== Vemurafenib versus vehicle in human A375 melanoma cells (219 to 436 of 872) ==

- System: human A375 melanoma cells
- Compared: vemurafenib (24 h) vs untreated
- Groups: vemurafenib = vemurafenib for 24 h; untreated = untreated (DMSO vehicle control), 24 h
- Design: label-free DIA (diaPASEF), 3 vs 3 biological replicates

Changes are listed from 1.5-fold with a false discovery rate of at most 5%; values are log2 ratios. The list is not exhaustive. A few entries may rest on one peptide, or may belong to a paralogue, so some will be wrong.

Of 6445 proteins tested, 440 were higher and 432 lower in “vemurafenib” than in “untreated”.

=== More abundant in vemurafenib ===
- HMOX1 – Heme oxygenase 1  +1.1, q=0.0003
- SIRPA – Tyrosine-protein phosphatase non-receptor type substrate 1  +1.1, q=0.001
- PCDH1 – Protocadherin-1  +1.1, q=0.0006
- UQCC2 – Ubiquinol-cytochrome c reductase complex assembly factor 2  +1.1, q=0.002
- RPL29 – Large ribosomal subunit protein eL29  +1.1, q=0.01
- TMOD2 – Tropomodulin-2  +1.1, q=0.003
- NIBAN1 – Protein Niban 1  +1.1, q=0.0002
- ZBED3 – Zinc finger BED domain-containing protein 3  +1.1, q=0.005
- ITGAM – Integrin alpha-M  +1.1, q=0.03
- F11R – Junctional adhesion molecule A  +1.1, q=0.0004
- NUDT4B – Diphosphoinositol polyphosphate phosphohydrolase NUDT4B  +1.1, q=0.001
- ZNF524 – Zinc finger protein 524  +1.1, q=0.003
- NDRG2 – Protein NDRG2  +1.1, q=0.0008
- PPIC – Peptidyl-prolyl cis-trans isomerase C  +1.1, q=0.002
- CNPY4 – Protein canopy homolog 4  +1.1, q=0.0006
- UQCRH – Cytochrome b-c1 complex subunit 6, mitochondrial  +1.1, q=0.006
- ATP6V1G2 – V-type proton ATPase subunit G 2  +1.1, q=0.002
- ECM1 – Extracellular matrix protein 1  +1.1, q=0.0004
- GAP43 – Neuromodulin  +1.1, q=0.04
- LLPH – Protein LLP homolog  +1.1, q=0.007
- EMC10 – ER membrane protein complex subunit 10  +1.1, q=0.02
- C11orf54 – Ester hydrolase C11orf54  +1.0, q=0.0003
- ARID5B – AT-rich interactive domain-containing protein 5B  +1.0, q=0.002
- ZNF688 – Zinc finger protein 688  +1.0, q=0.005
- ELF1 – ETS-related transcription factor Elf-1  +1.0, q=0.003
- RPL8 – Large ribosomal subunit protein uL2  +1.0, q=0.002
- COTL1 – Coactosin-like protein  +1.0, q=0.006
- MYL6B – Myosin light chain 6B  +1.0, q=0.004
- QKI – KH domain-containing RNA-binding protein QKI  +1.0, q=0.0008
- TOM1 – Target of Myb1 membrane trafficking protein  +1.0, q=0.0003
- S100A1 – Protein S100-A1  +1.0, q=0.004
- TPM4 – Tropomyosin alpha-4 chain  +1.0, q=0.009
- MSRB2 – Methionine-R-sulfoxide reductase B2, mitochondrial  +1.0, q=0.004
- PABPN1 – Polyadenylate-binding protein 2  +1.0, q=0.002
- HNRNPAB – Heterogeneous nuclear ribonucleoprotein A/B  +1.0, q=0.007
- COQ9 – Ubiquinone biosynthesis protein COQ9, mitochondrial  +1.0, q=0.003
- BCAM – Basal cell adhesion molecule  +1.0, q=0.001
- BORCS7 – BLOC-1-related complex subunit 7  +1.0, q=0.009
- NDUFA8 – NADH dehydrogenase [ubiquinone] 1 alpha subcomplex subunit 8  +1.0, q=0.0009
- PLD3 – 5'-3' exonuclease PLD3  +1.0, q=0.006
- LIAT1 – Protein LIAT1  +1.0, q=0.005
- NBR1 – Next to BRCA1 gene 1 protein  +1.0, q=0.0005
- TMT1A – Thiol S-methyltransferase TMT1A  +1.0, q=0.01
- BBC3 – Bcl-2-binding component 3, isoforms 1/2  +1.0, q=0.007
- GNS – N-acetylglucosamine-6-sulfatase  +1.0, q=0.0004
- CFL2 – Cofilin-2  +1.0, q=0.007
- CD99 – CD99 antigen  +1.0, q=0.004
- GABARAPL1 – Gamma-aminobutyric acid receptor-associated protein-like 1  +1.0, q=0.01
- IL17RA – Interleukin-17 receptor A  +1.0, q=0.006
- IFI30 – Gamma-interferon-inducible lysosomal thiol reductase  +1.0, q=0.005
- TXNDC17 – Thioredoxin domain-containing protein 17  +1.0, q=0.03
- ATP5ME – ATP synthase F(0) complex subunit e, mitochondrial  +1.0, q=0.04
- CHMP4C – Charged multivesicular body protein 4c  +1.0, q=0.02
- SERPINF1 – Pigment epithelium-derived factor  +1.0, q=0.05
- NDUFB10 – NADH dehydrogenase [ubiquinone] 1 beta subcomplex subunit 10  +1.0, q=0.0007
- LIN28A – Protein lin-28 homolog A  +1.0, q=0.007
- EPS8L2 – Epidermal growth factor receptor kinase substrate 8-like protein 2  +0.9, q=0.02
- APBB2 – Amyloid beta precursor protein binding family B member 2  +0.9, q=0.008
- PSPH – Phosphoserine phosphatase  +0.9, q=0.0005
- AK1 – Adenylate kinase isoenzyme 1  +0.9, q=0.001
- LAMP2 – Lysosome-associated membrane glycoprotein 2  +0.9, q=0.002
- TUBB4A – Tubulin beta-4A chain  +0.9, q=0.01
- SEZ6L2 – Seizure 6-like protein 2  +0.9, q=0.0006
- MCC – Colorectal mutant cancer protein  +0.9, q=0.002
- MOXD1 – DBH-like monooxygenase protein 1  +0.9, q=0.02
- TTC9C – Tetratricopeptide repeat protein 9C  +0.9, q=0.006
- TFE3 – Transcription factor E3  +0.9, q=0.001
- UGCG – Ceramide glucosyltransferase  +0.9, q=0.01
- RPL35 – Large ribosomal subunit protein uL29  +0.9, q=0.002
- RGS3 – Regulator of G-protein signaling 3  +0.9, q=0.001
- LRP1 – Prolow-density lipoprotein receptor-related protein 1  +0.9, q=0.0005
- CAPS – Calcyphosin  +0.9, q=0.001
- RCN1 – Reticulocalbin-1  +0.9, q=0.002
- BLOC1S1 – Biogenesis of lysosome-related organelles complex 1 subunit 1  +0.9, q=0.007
- FKBP9 – Peptidyl-prolyl cis-trans isomerase FKBP9  +0.9, q=0.002
- CALCOCO1 – Calcium-binding and coiled-coil domain-containing protein 1  +0.9, q=0.0005
- BSG – Basigin  +0.9, q=0.002
- PRDX5 – Peroxiredoxin-5, mitochondrial  +0.9, q=0.001
- DNASE2 – Deoxyribonuclease-2-alpha  +0.9, q=0.008
- LGALSL – Galectin-related protein  +0.9, q=0.04
- DNAJB6 – DnaJ homolog subfamily B member 6  +0.9, q=0.02
- DNPH1 – 5-hydroxymethyl-dUMP N-hydrolase  +0.9, q=0.003
- MRPL33 – Large ribosomal subunit protein bL33m  +0.9, q=0.0008
- NACA4P – Putative nascent polypeptide-associated complex subunit alpha-like protein  +0.9, q=0.005
- KIAA1191 – Putative monooxygenase p33MONOX  +0.9, q=0.004
- MRPL27 – Large ribosomal subunit protein bL27m  +0.9, q=0.002
- NRAS – GTPase NRas  +0.9, q=0.002
- PEA15 – Astrocytic phosphoprotein PEA-15  +0.9, q=0.002
- AK2 – Adenylate kinase 2, mitochondrial  +0.9, q=0.001
- MAPT – Microtubule-associated protein tau  +0.9, q=0.003
- NUCB2 – Nucleobindin-2  +0.9, q=0.01
- LZTS1 – Leucine zipper putative tumor suppressor 1  +0.9, q=0.009
- NCSTN – Nicastrin  +0.9, q=0.008
- FKBP7 – Peptidyl-prolyl cis-trans isomerase FKBP7  +0.9, q=0.002
- SYT11 – Synaptotagmin-11  +0.9, q=0.0007
- CELSR1 – Cadherin EGF LAG seven-pass G-type receptor 1  +0.9, q=0.03
- LSM8 – U6 snRNA-associated Sm-like protein LSm8  +0.9, q=0.002
- DCTN2 – Dynactin subunit 2  +0.9, q=0.007
- MTIF3 – Translation initiation factor IF-3, mitochondrial  +0.9, q=0.007
- BLOC1S2 – Biogenesis of lysosome-related organelles complex 1 subunit 2  +0.9, q=0.02
- ANK3 – Ankyrin-3  +0.9, q=0.003
- TIMM9 – Mitochondrial import inner membrane translocase subunit Tim9  +0.9, q=0.02
- TIMM8B – Mitochondrial import inner membrane translocase subunit Tim8 B  +0.9, q=0.04

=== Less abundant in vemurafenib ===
- LRATD2 – Protein LRATD2  -1.1, q=0.004
- NUF2 – Kinetochore protein Nuf2  -1.1, q=0.002
- XAGE1A – X antigen family member 1  -1.0, q=0.02
- NCAPD3 – Condensin-2 complex subunit D3  -1.0, q=0.003
- PBK – Lymphokine-activated killer T-cell-originated protein kinase  -1.0, q=0.008
- PPP1CC – Serine/threonine-protein phosphatase PP1-gamma catalytic subunit  -1.0, q=0.0002
- PRIM1 – DNA primase small subunit  -1.0, q=0.003
- MYBL2 – Myb-related protein B  -1.0, q=0.01
- RINT1 – RAD50-interacting protein 1  -1.0, q=0.006
- CDCA3 – Cell division cycle-associated protein 3  -1.0, q=0.002
- CDCA7L – Cell division cycle-associated 7-like protein  -1.0, q=0.0002
- CDK2 – Cyclin-dependent kinase 2  -1.0, q=0.001
- CCN2 – CCN family member 2  -1.0, q=0.005
- RUNDC1 – RUN domain-containing protein 1  -1.0, q=0.03
- SKA3 – Spindle and kinetochore-associated protein 3  -1.0, q=0.0008
- DLGAP5 – Disks large-associated protein 5  -1.0, q=0.002
- SPAG5 – Sperm-associated antigen 5  -1.0, q=0.002
- PLAT – Tissue-type plasminogen activator  -1.0, q=0.004
- DDX49 – Probable ATP-dependent RNA helicase DDX49  -1.0, q=0.002
- EPHA2 – Ephrin type-A receptor 2  -1.0, q=0.0003
- AP2S1 – AP-2 complex subunit sigma  -1.0, q=0.002
- KIF20A – Kinesin-like protein KIF20A  -0.9, q=0.01
- THBS1 – Thrombospondin-1  -0.9, q=0.002
- ZNHIT3 – Zinc finger HIT domain-containing protein 3  -0.9, q=0.003
- RANGAP1 – Ran GTPase-activating protein 1  -0.9, q=0.0005
- CDC123 – Translation initiation factor eIF2 assembly protein  -0.9, q=0.001
- HAT1 – Histone acetyltransferase type B catalytic subunit  -0.9, q=0.001
- SPRY1 – Protein sprouty homolog 1  -0.9, q=0.02
- GNE – Bifunctional UDP-N-acetylglucosamine 2-epimerase/N-acetylmannosamine kinase  -0.9, q=0.002
- ZNHIT6 – Box C/D snoRNA protein 1  -0.9, q=0.01
- ECD – Protein ecdysoneless homolog  -0.9, q=0.01
- AKAP12 – A-kinase anchor protein 12  -0.9, q=0.0007
- CRIPT – Cysteine-rich PDZ-binding protein  -0.9, q=0.004
- VGF – Neurosecretory protein VGF  -0.9, q=0.003
- RRM1 – Ribonucleoside-diphosphate reductase large subunit  -0.9, q=0.0004
- TIPIN – TIMELESS-interacting protein  -0.9, q=0.003
- AURKB – Aurora kinase B  -0.9, q=0.03
- KRT18 – Keratin, type I cytoskeletal 18  -0.9, q=0.002
- LRCH1 – Leucine-rich repeat and calponin homology domain-containing protein 1  -0.9, q=0.006
- DPH3 – Diphthamide biosynthesis protein 3  -0.9, q=0.003
- BSN – Protein bassoon  -0.9, q=0.01
- DYNC2I2 – Cytoplasmic dynein 2 intermediate chain 2  -0.9, q=0.007
- CENPH – Centromere protein H  -0.9, q=0.003
- PRIM2 – DNA primase large subunit  -0.9, q=0.002
- POU3F2 – POU domain, class 3, transcription factor 2  -0.9, q=0.002
- CDC25C – M-phase inducer phosphatase 3  -0.9, q=0.02
- EED – Polycomb protein EED  -0.9, q=0.0006
- OBSL1 – Obscurin-like protein 1  -0.9, q=0.004
- AMIGO2 – Amphoterin-induced protein 2  -0.9, q=0.04
- OBI1 – ORC ubiquitin ligase 1  -0.9, q=0.04
- NIBAN2 – Protein Niban 2  -0.9, q=0.001
- TCF3 – Transcription factor E2-alpha  -0.9, q=0.005
- LAMC1 – Laminin subunit gamma-1  -0.9, q=0.0006
- RPL37A – Large ribosomal subunit protein eL43  -0.9, q=0.005
- CHCHD2 – Coiled-coil-helix-coiled-coil-helix domain-containing protein 2  -0.9, q=0.005
- MYO1F – Unconventional myosin-If  -0.9, q=0.002
- NOL11 – Nucleolar protein 11  -0.9, q=0.001
- WDR62 – WD repeat-containing protein 62  -0.9, q=0.02
- WRAP53 – Telomerase Cajal body protein 1  -0.9, q=0.003
- NEDD4L – E3 ubiquitin-protein ligase NEDD4-like  -0.9, q=0.002
- USP1 – Ubiquitin carboxyl-terminal hydrolase 1  -0.8, q=0.005
- SRCIN1 – SRC kinase signaling inhibitor 1  -0.8, q=0.02
- UTP6 – U3 small nucleolar RNA-associated protein 6 homolog  -0.8, q=0.001
- NUDT13 – NAD(P)H pyrophosphatase NUDT13, mitochondrial  -0.8, q=0.03
- SMURF2 – E3 ubiquitin-protein ligase SMURF2  -0.8, q=0.03
- LEPROT – Leptin receptor gene-related protein  -0.8, q=0.03
- NR2C1 – Nuclear receptor subfamily 2 group C member 1  -0.8, q=0.04
- CTNNBIP1 – Beta-catenin-interacting protein 1  -0.8, q=0.003
- TCHP – Trichoplein keratin filament-binding protein  -0.8, q=0.03
- RB1 – Retinoblastoma-associated protein  -0.8, q=0.001
- TASOR2 – Protein TASOR 2  -0.8, q=0.03
- EME1 – Structure-specific endonuclease subunit EME1  -0.8, q=0.03
- MSH6 – DNA mismatch repair protein Msh6  -0.8, q=0.0008
- CENPE – Centromere-associated protein E  -0.8, q=0.03
- DNMT1 – DNA (cytosine-5)-methyltransferase 1  -0.8, q=0.001
- C9orf40 – Uncharacterized protein C9orf40  -0.8, q=0.02
- TEAD1 – Transcriptional enhancer factor TEF-1  -0.8, q=0.01
- ISG20 – Interferon-stimulated gene 20 kDa protein  -0.8, q=0.005
- CDK7 – Cyclin-dependent kinase 7  -0.8, q=0.003
- TNFRSF21 – Tumor necrosis factor receptor superfamily member 21  -0.8, q=0.01
- FRMD4A – FERM domain-containing protein 4A  -0.8, q=0.001
- CHAF1A – Chromatin assembly factor 1 subunit A  -0.8, q=0.002
- DCBLD2 – Discoidin, CUB and LCCL domain-containing protein 2  -0.8, q=0.002
- MCM2 – DNA replication licensing factor MCM2  -0.8, q=0.001
- OTUD5 – OTU domain-containing protein 5  -0.8, q=0.004
- DHFR – Dihydrofolate reductase  -0.8, q=0.003
- TONSL – Tonsoku-like protein  -0.8, q=0.003
- EIF4A1 – Eukaryotic initiation factor 4A-I  -0.8, q=0.002
- FANCI – Fanconi anemia group I protein  -0.8, q=0.001
- SPATS2L – SPATS2-like protein  -0.8, q=0.002
- DDX5 – Probable ATP-dependent RNA helicase DDX5  -0.8, q=0.002
- CHAF1B – Chromatin assembly factor 1 subunit B  -0.8, q=0.004
- ELOVL5 – Very long chain fatty acid elongase 5  -0.8, q=0.03
- NFATC2 – Nuclear factor of activated T-cells, cytoplasmic 2  -0.8, q=0.002
- OSER1 – Oxidative stress-responsive serine-rich protein 1  -0.8, q=0.004
- NUP205 – Nuclear pore complex protein Nup205  -0.8, q=0.003
- KCTD3 – BTB/POZ domain-containing protein KCTD3  -0.8, q=0.003
- NUP155 – Nuclear pore complex protein Nup155  -0.8, q=0.002
- NCAPD2 – Condensin complex subunit 1  -0.8, q=0.003
- UTP4 – U3 small nucleolar RNA-associated protein 4 homolog  -0.8, q=0.01
- MCM6 – DNA replication licensing factor MCM6  -0.8, q=0.001
- MAT2A – S-adenosylmethionine synthase isoform type-2  -0.8, q=0.006
- ARL6IP1 – ADP-ribosylation factor-like protein 6-interacting protein 1  -0.8, q=0.003

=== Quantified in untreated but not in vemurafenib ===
- AP4B1 – AP-4 complex subunit beta-1  3/3 replicates
- FKRP – Ribitol 5-phosphate transferase FKRP  3/3 replicates
- EXO1 – Exonuclease 1  3/3 replicates
- SATB2 – DNA-binding protein SATB2  3/3 replicates
- FBXO9 – F-box only protein 9  3/3 replicates
- MTF2 – Metal-response element-binding transcription factor 2  3/3 replicates
- MBTPS2 – Membrane-bound transcription factor site-2 protease  3/3 replicates
- PKMYT1 – Membrane-associated tyrosine- and threonine-specific cdc2-inhibitory kinase  3/3 replicates
- EDEM1 – ER degradation-enhancing alpha-mannosidase-like protein 1  3/3 replicates
- ZNF286A – Zinc finger protein 286A  3/3 replicates
- ZNF644 – Zinc finger protein 644  3/3 replicates
- SLC35A1 – CMP-sialic acid transporter  3/3 replicates